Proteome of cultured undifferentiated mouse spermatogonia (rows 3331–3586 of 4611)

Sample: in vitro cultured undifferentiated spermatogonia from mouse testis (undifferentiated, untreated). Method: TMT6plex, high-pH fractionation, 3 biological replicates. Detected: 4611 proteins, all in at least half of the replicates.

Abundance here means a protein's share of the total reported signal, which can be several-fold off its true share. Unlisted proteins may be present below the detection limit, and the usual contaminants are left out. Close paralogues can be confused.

Gene	Protein	Amount (ppm)
Tasor	Protein TASOR	36
Pld3	5'-3' exonuclease PLD3	36
Smarcal1	SWI/SNF-related matrix-associated actin-dependent regulator of chromatin subfamily A-like protein 1	36
Sbf1	Myotubularin-related protein 5	36
Rps19bp1	Active regulator of SIRT1	36
Mfn2	Mitofusin-2	36
Dnajc16	DnaJ homolog subfamily C member 16	36
Dpy30	Protein dpy-30 homolog	36
Safb2	Scaffold attachment factor B2	36
Slc25a22	Mitochondrial glutamate carrier 1	36
Yipf3	Protein YIPF3	36
Ctnna1	Catenin alpha-1	36
Sntb2	Beta-2-syntrophin	36
Utp14b	U3 small nucleolar RNA-associated protein 14 homolog B	36
Ehmt1	Histone-lysine N-methyltransferase EHMT1	36
Exosc2	Exosome complex component RRP4	36
Ndufs5	NADH dehydrogenase [ubiquinone] iron-sulfur protein 5	36
Mtmr7	Phosphatidylinositol-3-phosphate phosphatase MTMR7	36
Dgat1	Diacylglycerol O-acyltransferase 1	36
Erlec1	Endoplasmic reticulum lectin 1	35
Ufsp2	Ufm1-specific protease 2	35
Ptgr2	Prostaglandin reductase 2	35
Tpst1	Protein-tyrosine sulfotransferase 1	35
Naf1	H/ACA ribonucleoprotein complex non-core subunit NAF1	35
E2f5	Transcription factor E2F5	35
Rtn4ip1	NAD(P)H oxidoreductase RTN4IP1, mitochondrial	35
Lmf2	Lipase maturation factor 2	35
Cdk8	Cyclin-dependent kinase 8	35
Ahsa2	Activator of 90 kDa heat shock protein ATPase homolog 2	35
Ccdc50	Coiled-coil domain-containing protein 50	35
Slc9a6	Sodium/hydrogen exchanger 6	35
Zmiz1/Zmiz2	Zinc finger MIZ domain-containing protein 1	35
Gpn1	GPN-loop GTPase 1	35
Znf281	Zinc finger protein 281	35
Mrfap1	MORF4 family-associated protein 1	35
Src	Proto-oncogene tyrosine-protein kinase Src	35
Mtx2	Metaxin-2	35
Hs2st1	Heparan sulfate 2-O-sulfotransferase 1	35
Ctc1	CST complex subunit CTC1	35
Swi5	DNA repair protein SWI5 homolog	35
Psmb9	Proteasome subunit beta type-9	35
Znf451	E3 SUMO-protein ligase ZNF451	35
Ccdc88c	Protein Daple	35
Dcp1b	mRNA-decapping enzyme 1B	35
Prkcd	Protein kinase C delta type	35
Auh	Methylglutaconyl-CoA hydratase, mitochondrial	35
Mrps25	Small ribosomal subunit protein mS25	35
Pnkd	Probable thioesterase PNKD	35
Syf2	Pre-mRNA-splicing factor SYF2	35
Epb41l5	Band 4.1-like protein 5	35
Snip1	Smad nuclear-interacting protein 1	35
Gldc	Glycine dehydrogenase (decarboxylating), mitochondrial	34
Rufy3	Protein RUFY3	34
Galnt7	N-acetylgalactosaminyltransferase 7	34
Cbx8	Chromobox protein homolog 8	34
Armc1	Armadillo repeat-containing protein 1	34
Radil	Ras-associating and dilute domain-containing protein	34
Tefm	Transcription elongation factor, mitochondrial	34
Mtmr3	Phosphatidylinositol-3,5-bisphosphate 3-phosphatase MTMR3	34
Pcyt1a	Choline-phosphate cytidylyltransferase A	34
Rpl39	Large ribosomal subunit protein eL39	34
Gyg1	Glycogenin-1	34
Dhx40	Probable ATP-dependent RNA helicase DHX40	34
Ccz1	Vacuolar fusion protein CCZ1 homolog	34
Wdr7	WD repeat-containing protein 7	34
Mafg	Transcription factor MafG	34
Hagh	Hydroxyacylglutathione hydrolase, mitochondrial	34
Dcaf8l	DDB1 and CUL4 associated factor 8 like	34
Stxbp1	Syntaxin-binding protein 1	34
Prkci	Protein kinase C iota type	34
Mios	GATOR2 complex protein MIOS	34
Asdurf	Asnsd1 upstream reading frame	34
Dixdc1	Dixin	34
Nudt11/Nudt10	Diphosphoinositol polyphosphate phosphohydrolase 3-beta	34
Suv39h1	Histone-lysine N-methyltransferase SUV39H1	34
Cthrc1	Collagen triple helix repeat-containing protein 1	34
Psmd9	26S proteasome non-ATPase regulatory subunit 9	34
Nme7	Nucleoside diphosphate kinase homolog 7	34
Cep68	Centrosomal protein of 68 kDa	34
Tpm4	Tropomyosin alpha-4 chain	34
Idh3g	Isocitrate dehydrogenase [NAD] subunit gamma 1, mitochondrial	34
Ctsl	Procathepsin L	34
S100a13	Protein S100-A13	34
Dtd2	D-aminoacyl-tRNA deacylase 2	34
Chtf18	Chromosome transmission fidelity protein 18 homolog	34
Eif4ebp2	Eukaryotic translation initiation factor 4E-binding protein 2	34
Ccdc91	Coiled-coil domain-containing protein 91	34
Zfp82/Zfp14	Zinc finger protein 82	34
Fbxo22	F-box only protein 22	33
Cog8	Conserved oligomeric Golgi complex subunit 8	33
Sepsecs	O-phosphoseryl-tRNA(Sec) selenium transferase	33
Mrpl28	Large ribosomal subunit protein bL28m	33
Rabepk	Rab9 effector protein with kelch motifs	33
Q5XFZ0	UPF0711 protein C18orf21 homolog	33
Rab5a	Ras-related protein Rab-5A	33
Anxa4	Annexin A4	33
Ndufb8	NADH dehydrogenase [ubiquinone] 1 beta subcomplex subunit 8, mitochondrial	33
Xpo6	Exportin-6	33
Bccip	BRCA2 and CDKN1A-interacting protein	33
Trabd	TraB domain-containing protein	33
Taf2	Transcription initiation factor TFIID subunit 2	33
Yeats4	YEATS domain-containing protein 4	33
Znf326	DBIRD complex subunit ZNF326	33
Casp2	Caspase-2	33
Znf385a	Zinc finger protein 385A	33
Ube2d3	Ubiquitin-conjugating enzyme E2 D3	33
Phrf1	PHD and RING finger domain-containing protein 1	32
Coq8a	Atypical kinase COQ8A, mitochondrial	32
Rad54l	DNA repair and recombination protein RAD54-like	32
Nqo1	NAD(P)H dehydrogenase [quinone] 1	32
Rabac1	Prenylated Rab acceptor protein 1	32
Ctsa	Lysosomal protective protein	32
Hmgxb4	High mobility group protein 2-like 1	32
Wrn	Bifunctional 3'-5' exonuclease/ATP-dependent helicase WRN	32
Cnot4	CCR4-NOT transcription complex subunit 4	32
Ccdc90b	Coiled-coil domain-containing protein 90B, mitochondrial	32
Nsd3	Histone-lysine N-methyltransferase NSD3	32
Bub1	Mitotic checkpoint serine/threonine-protein kinase BUB1	32
Golph3	Golgi phosphoprotein 3	32
Cdc23	Cell division cycle protein 23 homolog	32
Lsm1	U6 snRNA-associated Sm-like protein LSm1	32
Hps6	BLOC-2 complex member HPS6	32
Ssna1	Microtubule nucleation factor SSNA1	32
Prpf38b	Pre-mRNA-splicing factor 38B	32
Asl	Argininosuccinate lyase	32
Araf	Serine/threonine-protein kinase A-Raf	32
Aars2	Alanine--tRNA ligase, mitochondrial	32
Bcr	Breakpoint cluster region protein	32
Tnrc6a	Trinucleotide repeat-containing gene 6A protein	32
Ap2s1	AP-2 complex subunit sigma	32
Grn	Progranulin	32
Agap3	Arf-GAP with GTPase, ANK repeat and PH domain-containing protein 3	32
Alg1	Chitobiosyldiphosphodolichol beta-mannosyltransferase	32
Mrps12	Small ribosomal subunit protein uS12m	32
Cdca5	Sororin	32
Mtres1	Mitochondrial transcription rescue factor 1	32
Nsmce1	Non-structural maintenance of chromosomes element 1 homolog	32
Rrp36	Ribosomal RNA processing protein 36 homolog	32
Arpc1b	Actin-related protein 2/3 complex subunit 1B	32
Stk10	Serine/threonine-protein kinase 10	32
Sde2	Splicing regulator SDE2	32
Rabep1	Rab GTPase-binding effector protein 1	32
Ldb1	LIM domain-binding protein 1	31
Cpt1a	Carnitine O-palmitoyltransferase 1, liver isoform	31
Fkbp15	FK506-binding protein 15	31
Esyt2	Extended synaptotagmin-2	31
Rhot2	Mitochondrial Rho GTPase 2	31
Tusc3	Dolichyl-diphosphooligosaccharide--protein glycosyltransferase subunit TUSC3	31
Sall3	Sal-like protein 3	31
Cnpy3	Protein canopy homolog 3	31
Mapkapk5	MAP kinase-activated protein kinase 5	31
Dhps	Deoxyhypusine synthase	31
Slc12a2	Solute carrier family 12 member 2	31
Cyb5b	Cytochrome b5 type B	31
Marchf5	E3 ubiquitin-protein ligase MARCHF5	31
Ccp110	Centriolar coiled-coil protein of 110 kDa	31
Gbe1	1,4-alpha-glucan-branching enzyme	31
Pi4ka	Phosphatidylinositol 4-kinase alpha	31
Akap11	A kinase anchor protein 11	31
Morc1	MORC family CW-type zinc finger protein 1	31
Usp37	Ubiquitin carboxyl-terminal hydrolase 37	31
Tbc1d10b	TBC1 domain family member 10B	31
Mpc2	Mitochondrial pyruvate carrier 2	31
Dctpp1	dCTP pyrophosphatase 1	31
Ophn1	Oligophrenin-1	31
Gemin4	Gem (Nuclear organelle) associated protein 4	31
Ddah1	N(G),N(G)-dimethylarginine dimethylaminohydrolase 1	31
Setdb2	Histone-lysine N-methyltransferase SETDB2	31
Snrnp35	U11/U12 small nuclear ribonucleoprotein 35 kDa protein	31
Cdca7l	Cell division cycle-associated 7-like protein	31
Myo1e	Unconventional myosin-Ie	30
Ralbp1	RalA-binding protein 1	30
Nudcd1	NudC domain-containing protein 1	30
Pfn2	Profilin-2	30
Slc2a3	Solute carrier family 2, facilitated glucose transporter member 3	30
Q8K039	Uncharacterized protein KIAA1143 homolog	30
Ift22	Intraflagellar transport protein 22 homolog	30
Gstz1	Maleylacetoacetate isomerase	30
Slc16a1	Monocarboxylate transporter 1	30
Phf8	Histone lysine demethylase PHF8	30
Rcn3	Reticulocalbin-3	30
Timm17b	Mitochondrial import inner membrane translocase subunit Tim17-B	30
Gtf2b	Transcription initiation factor IIB	30
Nipsnap2	Protein NipSnap homolog 2	30
Selenof	Selenoprotein F	30
Atf2	Cyclic AMP-dependent transcription factor ATF-2	30
Lpin2	Phosphatidate phosphatase LPIN2	30
Chd6	Chromodomain-helicase-DNA-binding protein 6	30
Fbxo38	F-box only protein 38	30
Zglp1	GATA-type zinc finger protein 1	30
Slc30a9	Proton-coupled zinc antiporter SLC30A9, mitochondrial	30
Pphln1	Periphilin-1	30
Chchd4	Mitochondrial intermembrane space import and assembly protein 40	30
Haus5	HAUS augmin-like complex subunit 5	30
Rsl24d1	Probable ribosome biogenesis protein RLP24	29
Ifi30	Gamma-interferon-inducible lysosomal thiol reductase	29
Ghitm	Growth hormone-inducible transmembrane protein	29
Wac	WW domain-containing adapter protein with coiled-coil	29
Kmt5c	Histone-lysine N-methyltransferase KMT5C	29
Sec62	Translocation protein SEC62	29
Chn1	N-chimaerin	29
Atrip	ATR-interacting protein	29
Pdp1	[Pyruvate dehydrogenase [acetyl-transferring]]-phosphatase 1, mitochondrial	29
Wdr4	tRNA (guanine-N(7)-)-methyltransferase non-catalytic subunit WDR4	29
Rex1bd	Required for excision 1-B domain-containing protein	29
Taf9	Transcription initiation factor TFIID subunit 9	29
Rnf114	E3 ubiquitin-protein ligase RNF114	29
Skp2	S-phase kinase-associated protein 2	29
Eif2d	Eukaryotic translation initiation factor 2D	29
Ddx25	ATP-dependent RNA helicase DDX25	29
Parl	Presenilin-associated rhomboid-like protein, mitochondrial	29
Mzt2	Mitotic-spindle organizing protein 2	29
Nfyc	Nuclear transcription factor Y subunit gamma	29
Bicral	BRD4-interacting chromatin-remodeling complex-associated protein-like	29
Serf1/Serf2	Small EDRK-rich factor 1	29
Lpcat1	Lysophosphatidylcholine acyltransferase 1	29
Zyg11a	Protein zyg-11 homolog A	29
Cir1	Corepressor interacting with RBPJ 1	29
Dna2	DNA replication ATP-dependent helicase/nuclease DNA2	29
Cdca7	Cell division cycle-associated protein 7	29
Uhrf2	E3 ubiquitin-protein ligase UHRF2	29
Men1	Menin	29
Fam222b	Protein FAM222B	29
Eipr1	EARP and GARP complex-interacting protein 1	28
Myd88	Myeloid differentiation primary response protein MyD88	28
Slc12a9	Solute carrier family 12 member 9	28
Cryzl2	Quinone oxidoreductase-like protein 2	28
Ldlr	Low-density lipoprotein receptor	28
Ing4	Inhibitor of growth protein 4	28
Arfgef2	Brefeldin A-inhibited guanine nucleotide-exchange protein 2	28
Mrpl50	Large ribosomal subunit protein mL50	28
Dusp3	Dual specificity protein phosphatase 3	28
Elp5	Elongator complex protein 5	28
Carm1	Histone-arginine methyltransferase CARM1	28
Ubac2	Ubiquitin-associated domain-containing protein 2	28
Pou3f1	POU domain, class 3, transcription factor 1	28
Cog3	Conserved oligomeric Golgi complex subunit 3	28
Cep43	Centrosomal protein 43	28
Mis12	Protein MIS12 homolog	28
Sidt2	SID1 transmembrane family member 2	28
Nt5c3b	7-methylguanosine phosphate-specific 5'-nucleotidase	28
Med14	Mediator of RNA polymerase II transcription subunit 14	28
Atg14	Beclin 1-associated autophagy-related key regulator	28
Patj	InaD-like protein	28
Alpl	Alkaline phosphatase, tissue-nonspecific isozyme	28
Lgalsl	Galectin-related protein	28
Pef1	Peflin	28
Pdrg1	p53 and DNA damage-regulated protein 1	28
Emg1	Ribosomal RNA small subunit methyltransferase NEP1	28
Shc1	SHC-transforming protein 1	28
Frmd8	FERM domain-containing protein 8	28
Thoc3	THO complex subunit 3	28
Alg13	UDP-N-acetylglucosamine transferase subunit ALG13	28
Med18	Mediator of RNA polymerase II transcription subunit 18	28
Prkrip1	PRKR-interacting protein 1	28
Tacc2	Transforming acidic coiled-coil-containing protein 2	28